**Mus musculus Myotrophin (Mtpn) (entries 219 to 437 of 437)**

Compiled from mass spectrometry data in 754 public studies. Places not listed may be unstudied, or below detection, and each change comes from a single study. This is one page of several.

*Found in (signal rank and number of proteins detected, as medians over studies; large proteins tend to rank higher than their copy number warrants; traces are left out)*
- brown adipose tissue — no. 1300 of 4700 (7 studies, 770 to 2800)
- activated B cells — no. 1700 of 7800 (2 studies, 1300 to 2100)
- hippocampal slice culture — no. 810 of 1800 (1 study)
- pancreas — no. 1600 of 7000 (3 studies, 1200 to 1900)
- diaphragm — no. 1500 of 6100 (1 study)
- cardiac outflow tract — no. 1500 of 6200 (1 study)
- alveolar type 2 cells — no. 1200 of 3700 (1 study)
- right atrium — no. 1500 of 5500 (1 study)
- tibialis anterior muscle — no. 880 of 1900 (1 study)
- muscle — no. 1200 of 3500 (2 studies, 1000 to 1400)
- bronchoalveolar lavage fluid — no. 670 of 1100 (1 study)
- Neuro-2a cells — no. 1500 of 5200 (4 studies, 280 to 3200)
- trachea — no. 740 of 1300 (1 study)
- cortical projection neurons — no. 800 of 1400 (1 study)
- subcutaneous white adipose tissue — no. 1700 of 6100 (3 studies, 1600 to 3000)
- N9 microglia — no. 1700 of 6300 (1 study)
- liver endothelial cells — no. 1400 of 4100 (1 study)
- heart infarct border zone — no. 1200 of 2900 (1 study)
- gonadal white adipose tissue — no. 700 of 1000 (1 study)
- forepaw — no. 1300 of 3500 (1 study)
- proximal colon — no. 1700 of 5900 (1 study)
- gonadal adipose tissue — no. 1700 of 6400 (1 study)
- embryonic stem cells — no. 1500 of 4900 (23 studies, middle half 1100 to 1800)
- muscle satellite cells — no. 1100 of 2700 (1 study)
- immortalized macrophages — no. 1600 of 4900 (1 study)
- primary neurons — no. 1600 of 5000 (2 studies, 530 to 2600)
- ventral tegmental area — no. 1300 of 3200 (1 study)
- mammary xenograft tumor (Homo sapiens with Mus musculus) — no. 2000 of 8100 (1 study)
- C2C12 cells — no. 1800 of 6100 (2 studies, 510 to 3000)
- quadriceps muscle — no. 1300 of 3100 (3 studies, 1100 to 1400)
- heart — no. 1500 of 4100 (25 studies, middle half 1100 to 2000)
- Purkinje cells — no. 1200 of 2600 (1 study)
- left atrium — no. 1700 of 5500 (1 study)
- MIN6 cells — no. 1700 of 5600 (2 studies, 1400 to 2100)
- cerebrospinal fluid — no. 1100 of 2200 (3 studies, 640 to 1200)
- gastruloids — no. 1700 of 5000 (1 study)
- gastrocnemius muscle — no. 1400 of 3800 (4 studies, 720 to 1900)
- primary hepatocytes — no. 1700 of 4900 (2 studies, 750 to 2600)
- B16 cells — no. 1800 of 5600 (1 study)
- hematopoietic stem cells — no. 1700 of 5100 (2 studies, 670 to 2800)
- colon epithelial cells — no. 1900 of 5800 (4 studies, 740 to 4900)
- TtT/GF cells — no. 1100 of 2000 (1 study)
- dorsal root ganglion macrophages — no. 1100 of 1900 (1 study)
- embryo — no. 1900 of 5400 (2 studies, 1300 to 2400)
- colon crypt stem cells — no. 1000 of 1600 (1 study)
- tenocytes — no. 2100 of 6200 (1 study)
- MPC3 cells — no. 1300 of 2500 (1 study)
- paw skin — no. 2200 of 6900 (2 studies, 1200 to 3100)
- kidney tubules — no. 2100 of 6100 (2 studies, 1400 to 2700)
- visceral adipose tissue — no. 2100 of 6300 (2 studies, 1600 to 2600)
- sublingual gland — no. 1700 of 3900 (1 study)
- cardiac endothelial cells — no. 1200 of 2100 (1 study)
- MEF cells — no. 1900 of 5100 (1 study)
- LLC cells — no. 2000 of 5500 (1 study)
- spermatogonia — no. 2100 of 5900 (2 studies, 1000 to 3200)
- lung neutrophils — no. 1800 of 4000 (2 studies, 1600 to 1900)
- reticulocytes — no. 1300 of 2000 (1 study)
- subcutaneous adipose tissue — no. 2200 of 6200 (2 studies, 1500 to 2900)
- lymph node fibroblastic reticular cells — no. 1500 of 2800 (1 study)
- MII oocytes — no. 2000 of 5200 (3 studies, 510 to 3100)
- spleen B cells — no. 2100 of 5300 (1 study)
- marginal zone B cells — no. 2000 of 4900 (1 study)
- KPK cells — no. 1700 of 3700 (1 study)
- splenic marginal zone B cells — no. 2000 of 4900 (1 study)
- leukemia stem cells — no. 2200 of 6100 (2 studies, 280 to 4200)
- Pfa1 embryonic fibroblasts — no. 1500 of 2800 (1 study)
- pulmonary artery smooth muscle cells — no. 1400 of 2200 (1 study)
- NSC-34 cells — no. 2300 of 6300 (1 study)
- late 2-cell embryo — no. 2200 of 5200 (2 studies, 2100 to 2400)
- mIMCD-3 cells — no. 2200 of 5100 (2 studies, 1700 to 2700)
- T cells — no. 2500 of 6100 (3 studies, 410 to 2800)
- B cells — no. 2700 of 6800 (2 studies, 1700 to 3700)
- hepatocytes — no. 2700 of 6600 (3 studies, 1000 to 2700)
- colon (Mus musculus with Citrobacter rodentium) — no. 2300 of 4700 (1 study)
- Th17 cells — no. 2300 of 4600 (2 studies, 1100 to 3600)
- liver sinusoidal endothelial cells — no. 2800 of 6500 (1 study)
- submandibular gland — no. 2200 of 3900 (1 study)
- late 1-cell embryo — no. 2700 of 5200 (2 studies, 2300 to 3000)
- forebrain excitatory neurons — no. 2600 of 4700 (1 study)
- cultured microglia — no. 3300 of 7000 (1 study)
- podocytes — no. 3500 of 7400 (1 study)
- Th2 cells — no. 3400 of 7200 (2 studies, 2700 to 4200)
- KP-1 cells — no. 2500 of 3600 (1 study)
- lineage-negative bone marrow cells — no. 2700 of 4000 (1 study)
- sperm — no. 2900 of 4700 (2 studies, 2500 to 3400)
- thoracic aorta — no. 2800 of 4400 (2 studies, 490 to 5200)
- spinal cord neural stem cells — no. 3200 of 5400 (1 study)
- glomeruli — no. 4300 of 9700 (1 study)
- lymph node T cells — no. 3700 of 7000 (1 study)
- ML-1 cells — no. 3800 of 7000 (1 study)
- bone marrow inflammatory monocytes — no. 3900 of 6700 (1 study)
- cancer-associated fibroblasts — no. 3600 of 5500 (1 study)
- blood myeloid cells — no. 4000 of 6000 (1 study)
- kidney glomerulus — no. 5000 of 8800 (1 study)

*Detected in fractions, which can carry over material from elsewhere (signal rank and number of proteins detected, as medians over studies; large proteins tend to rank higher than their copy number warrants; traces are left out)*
- cortical neuron neurites, neurites — no. 76 of 4500 (1 study)
- cortical neuron soma, soma — no. 160 of 5800 (1 study)
- cerebral cortex, cytosol — no. 250 of 8200 (1 study)
- hippocampus, cytosol — no. 350 of 7800 (1 study)
- kidney, nuclear extract — no. 340 of 7200 (1 study)
- brain microvessels, microvascular fragments — no. 390 of 9100 (1 study)
- lung, nuclear extract — no. 360 of 7400 (1 study)
- bone marrow, cytoplasm — no. 470 of 7300 (1 study)
- cancer-associated fibroblasts, culture medium — no. 320 of 3400 (1 study)
- astrocytes, culture medium — no. 330 of 3400 (1 study)
- 9091 pancreatic cancer cells, culture medium — no. 310 of 2700 (1 study)
- brain, peptide fraction (molecular weight cut-off filtrate) — no. 150 of 630 (1 study)
- hippocampus, soluble fraction — no. 240 of 1500 (1 study)
- cortical neurons, axons — no. 220 of 1100 (1 study)
- cortical cultures, culture medium (Mus musculus with Human alphaherpesvirus 1) — no. 380 of 2600 (1 study)
- bone marrow-derived macrophages, culture medium — no. 280 of 1200 (1 study)
- cerebral cortex, synaptosomes — no. 740 of 8100 (1 study)
- liver, nuclear extract — no. 670 of 6500 (1 study)
- gonadal white adipocytes, culture medium — no. 710 of 6900 (1 study)
- MC38 cells, culture medium — no. 360 of 1800 (1 study)
- MH-S cells, extracellular vesicles — no. 580 of 4300 (1 study)
- brain, extracellular vesicles — no. 560 of 3700 (1 study)
- MIN6 cells, culture medium — no. 310 of 1100 (1 study)
- Neuro-2a cells, soluble fraction — no. 340 of 1300 (1 study)
- 4T1 cells, extracellular vesicles — no. 320 of 1100 (1 study)
- pancreatic cancer cells, culture medium — no. 510 of 2800 (1 study)
- fibroblasts, culture medium — no. 450 of 1900 (2 studies, 340 to 560)
- 8661 pancreatic cancer cells, culture medium — no. 530 of 2600 (1 study)
- induced regulatory T cells, cell surface — no. 510 of 2400 (1 study)
- bone marrow neutrophils, neutrophil extracellular traps — no. 720 of 4600 (1 study)
- cerebellum, synaptic membranes — no. 590 of 3000 (1 study)
- cortical cultures, culture medium — no. 540 of 2500 (1 study)
- hepatocytes, culture medium — no. 400 of 1400 (1 study)
- hippocampus, synaptic membranes — no. 600 of 2900 (1 study)
- hippocampus, synaptosomes — no. 910 of 6600 (2 studies, 890 to 920)
- striatum, synaptic membranes — no. 550 of 2400 (1 study)
- dental epithelium, nucleus — no. 520 of 2000 (1 study)
- mesothelial cells, cytosol — no. 800 of 4200 (1 study)
- lung, soluble fraction — no. 560 of 1900 (1 study)
- brain, mitochondria — no. 730 of 3100 (1 study)
- bone marrow neutrophils, neutrophil extracellular traps (Mus musculus with SFTS virus) — no. 890 of 4200 (1 study)
- E0771 LM2 cells, plasma membrane — no. 790 of 3300 (1 study)
- prefrontal cortex, synaptic membranes — no. 770 of 3100 (1 study)
- iKras PDAC cells, RNA-bound proteins (OOPS interface) — no. 720 of 2600 (1 study)
- synaptosomes — no. 780 of 3000 (1 study)
- iKras PDAC cells, OOPS organic phase — no. 750 of 2600 (1 study)
- inferior colliculus, synaptosome-enriched P2 fraction — no. 1000 of 4700 (1 study)
- primary myoblasts, cytoplasm — no. 980 of 3800 (1 study)
- hepatic stellate cells, cytosol — no. 930 of 3100 (1 study)
- brain, synaptoneurosomes — no. 1100 of 4300 (1 study)
- brain endothelial cells, extracellular vesicles — no. 1400 of 4900 (1 study)
- liver, cytoplasm — no. 1600 of 6600 (1 study)
- C2C12 cells, cytoplasm — no. 1800 of 6900 (1 study)
- embryonic stem cells, chromatin — no. 2100 of 7900 (1 study)
- cerebral cortex, synaptoneurosomes — no. 2400 of 8600 (1 study)

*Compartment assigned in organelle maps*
- cytosol — E14TG2a cells
- cytoplasm — liver

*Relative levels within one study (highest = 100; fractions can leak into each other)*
- spleen 100, thymus 47, lung 39, kidney 6
- late 2-cell embryo 100, MII oocytes 99, late 1-cell embryo 84, 4-cell embryo 71, down to 8-cell embryo 34
- microglia 100, BV-2 cells 81, cultured microglia 5
- brain 100, liver 84, large intestine 82, subcutaneous white adipose tissue 81, down to bone marrow 34
- sciatic nerve 100, dorsal spinal cord 35, paw skin 35, dorsal root ganglion 25
- fractions of neural stem cells: cytosol 100, whole 49, nucleus 12
- frontal cortex 100, hippocampus 91, striatum 87, septum 80, down to cerebellum 41

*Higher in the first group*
- low-quality vs standard-quality feeder layer, medium at 6 h — conditioned medium of lethally irradiated mouse 3T3-J2 fibroblast feeder cells — 2.2× (n=3)
- trametinib plus nintedanib (3 days) vs untreated — secreted proteins in concentrated culture supernatant of mouse 9091 pancreatic cancer cells — 1.6× (n=3)
- trametinib plus nintedanib (7 days) vs untreated — secreted proteins in concentrated culture supernatant of mouse 9091 pancreatic cancer cells — 1.7× (n=3)
- activated vs naive — primary B cells from mouse lymph nodes — 2.8× (n=3)
- leukemia with heterozygous mutant IL7R vs control pro/pre-B cells — sorted CD45-intermediate B220-intermediate IgM-negative pro- and pre-B cell precursors from bone marrow of mice — 1.6× (n=3)
- Beng50 vs untreated, wild-type cells — cultured mouse cells with wild-type ZNG1 — 1.8× (n=4)
- 4 weeks high-fat diet then 4 weeks chow vs 8 weeks regular chow — epididymal visceral white adipose tissue of mice — 2.2× (n=5)
- heterozygous Chchd10 mutant knock-in vs wild type — heart tissue of mice — 1.4× (n=4)
- day 4 neutrophils vs day 0 progenitors, control cells — neutrophils differentiated from mouse Hoxb8 cells for 4 days vs mouse Hoxb8 cell-derived progenitors, before differentiation — 1.6× (n=3)
- unilateral ureteral obstruction vs sham operation — kidney of adult mice — 3.9× (n=5)
- young plasma sEV injection vs PBS injection — kidney of 21-month-old male C57BL/6J mice — 1.4× (n=4)
- ethanol vs untreated, in wild-type cells — mouse kidney medullary (KM) cells — 1.7× (n=3)
- postnatal day 1 vs embryonic day 15.5, wild type — whole lenses of postnatal day 1 C57BL/6J mice vs whole lenses of embryonic day 15.5 C57BL/6J mice — 1.6× (n=3)
- postnatal day 30 vs postnatal day 1, wild type — whole lenses of postnatal day 30 C57BL/6J mice vs whole lenses of postnatal day 1 C57BL/6J mice — 1.5× (n=3)
- hepatocyte Tsc1 knockout with RagA GTP vs wild type — livers of adult female mice after 24 h fasting — 1.6× (n=4)
- Neisseria OMVs (50 µg/mL, 24 h) vs PBS — mouse macrophages in culture — 1.5× (n=3)
- 4F mini-oocytes (day 21) vs in vivo fully grown oocytes — oocyte-like cells (mini-oocytes) induced in culture from mouse embryonic stem cells vs fully grown oocytes collected from ovaries of mice — 4.3× (n=3)
- 8F mini-oocytes (day 21) vs in vivo fully grown oocytes — oocyte-like cells (mini-oocytes) induced in culture from mouse embryonic stem cells vs fully grown oocytes collected from ovaries of mice — 2.8× (n=3)
- E15.5 vs E14 — neocortex lysate of CD-1 mice — 1.9× (n=3)
- Pkp2 conditional knockout vs control — right ventricle of mice — 1.8× (n=5)
- 4 weeks vs 1 week of age — spleen of C57BL/6J mice — 1.6× (n=10)
- proximal tubule megalin deletion vs Cre-negative control, before cardiac arrest and CPR — 24 h urine collections from adult LRP2(fl/fl);apoE-Cre mice — 4.3× (n=2)

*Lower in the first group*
- LPS and IL-4 (24 h) vs naive — CD19+ B cells sorted from lymph nodes of adult C57BL/6 mice — 4.8× (n=3)
- anti-CD40 + IL-4 (40 h) vs naive — B cells purified from lymph nodes of adult C57BL/6 mice — 2× (n=3)
- Psme3 siRNA vs control luciferase siRNA — mouse C2C12 myoblast cells — 1.5× (n=2)
- CD3/CD28 stimulation for 48 h vs not stimulated, Foxk1 knockout — CD8+ T cells from wild-type mice — 2.6× (n=4)
- wild-type C. rodentium-attached cells (6 dpi) vs uninfected — EpCAM+ colonic epithelial cells sorted from distal colon of C57BL/6 mice — 2.5× (n=3)
- CRM12 C. rodentium-attached cells (6 dpi) vs uninfected — EpCAM+ colonic epithelial cells sorted from distal colon of C57BL/6 mice — 2.5× (n=3)
- C. rodentium-attached vs non-attached cells, wild-type infection at 6 dpi — EpCAM+ colonic epithelial cells sorted from distal colon of C57BL/6 mice — 1.6× (n=3)
- C. rodentium-attached vs non-attached cells, CRM12 infection at 6 dpi — EpCAM+ colonic epithelial cells sorted from distal colon of C57BL/6 mice — 1.7× (n=3)
- CYLD-deficient vs wild-type, day 3 of reprogramming — mouse embryonic fibroblasts and early iPSC colonies during reprogramming with Yamanaka factors — 2.2× (n=3)
- CYLD-deficient vs wild-type, day 4 of reprogramming — mouse embryonic fibroblasts and early iPSC colonies during reprogramming with Yamanaka factors — 2× (n=3)
- 2iL to serum/LIF for 3 days vs 2iL — mouse E14Tg2a embryonic stem cells — 2× (n=3)
- K6W-Ub transgenic vs wild type, at postnatal day 1 — whole lenses of postnatal day 1 C57BL/6J mice — 1.4× (n=3)
- osmotic stress (sucrose 450 mosm/L, 24 h) vs control medium, both mock transfected — mouse embryonic fibroblast (MEF) cells — 2.2× (n=5)
- osmotic stress (sucrose 450 mosm/L, 24 h) vs control medium, both Bpgm knockdown — mouse embryonic fibroblast (MEF) cells — 2.2× (n=5)
- 24 h 2D culture of primary hepatocytes vs whole liver — primary hepatocytes isolated from liver of adult male C57BL/6NTac mice and 2D-cultured vs liver of adult male C57BL/6NTac mice — 3× (n=8)
- fluvastatin pre-treatment vs none, both LPS + IL-4 in normal medium — splenic B cells from adult C57BL/6J mice — 1.7× (n=4)
- activated (CD11a-positive) vs control (CD11a-negative) CD4+ T cells, in wild-type mice — flow-sorted splenic CD4+ T cells from Plasmodium chabaudi-infected mice at day 6 of infection — 1.6× (n=3)
- R6/2 vs non-carrier, both with astrocyte-targeted ZFP — striatum of mice — 1.8× (n=3)
- glutamatergic neuron-specific Fbxo7 knockout vs wild type — synaptic membrane fraction from striatum of mice — 1.5× (n=3)

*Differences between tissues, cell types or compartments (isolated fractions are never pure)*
- MDVs vs parental mitochondria, PINK1 wild-type — Mus musculus brain — 3.9× higher (n=3)
- brain capillary fraction vs whole brain lysate — Mus musculus — 6.7× lower (n=4)
- isolated brain endothelial cells vs full brain tissue — Mus musculus — 2.7× lower (n=4)
- cerebellum vs frontal cortex — Mus musculus — 2.4× lower (n=8)
- kidney vs brain — Mus musculus — 1.4× lower (n=2)
- kidney vs liver, ZT4 — Mus musculus nuclear extract — 2× higher (n=3)
- kidney vs liver, ZT7 — Mus musculus nuclear extract — 1.9× higher (n=3)
- Lgr5-high cells vs Lgr5-low cells — Mus musculus — 1.5× higher (n=12)
- liver vs brain — Mus musculus — 1.5× lower (n=2)
- lung vs kidney — Mus musculus — 5.8× higher (n=3)
- lung vs liver, ZT7 — Mus musculus nuclear extract — 3.4× higher (n=3)
- nucleus vs whole cell input — mouse neural stem cells — 4× lower (n=4)
- nucleus vs cytosol — mouse neural stem cells — 7.8× lower (n=4)
- pDC vs cDC2 — Mus musculus — 13× higher (n=4)
- epithelial cell-enriched fraction vs whole jejunum tissue — Mus musculus — 2× lower (n=9)
- TIS vs parental cell lysate — Mus musculus T-cell blasts — 4.1× lower (n=3)
- exosomes vs parental cell lysate — Mus musculus T-cell blasts — 2.6× lower (n=3)
- tendon vs central muscle — soleus muscle of mice, dissected into parts — 1.8× lower (n=4)
- thymus vs spleen — Mus musculus — 2.1× lower (n=3)

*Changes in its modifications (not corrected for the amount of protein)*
- T31 phosphorylation (P62774): EPO vs untreated, wild-type JAK2 — mouse Ba/F3 pro-B cells expressing JAK2 — 2.3× higher (n=4)